Danio rerio kpna2 (Importin subunit alpha)

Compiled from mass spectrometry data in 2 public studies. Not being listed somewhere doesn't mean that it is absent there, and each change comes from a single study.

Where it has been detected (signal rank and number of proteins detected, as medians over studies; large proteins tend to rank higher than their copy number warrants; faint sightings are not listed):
PAC2 cells: rank 2800 of 6400 (1 study)
larval trunk: rank 3700 of 6800 (1 study)

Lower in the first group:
day 14 (stationary phase) vs day 8 (exponential phase) — zebrafish PAC2 embryonic cell line cultured cells — 4.1-fold (n=4)
day 28 (late stationary phase) vs day 4 (early exponential phase) — zebrafish PAC2 embryonic cell line cultured cells — 6.1-fold (n=3)
day 18 (early stationary phase) vs day 7 (mid-exponential phase) — zebrafish PAC2 embryonic cell line cultured cells — 3.8-fold (n=3)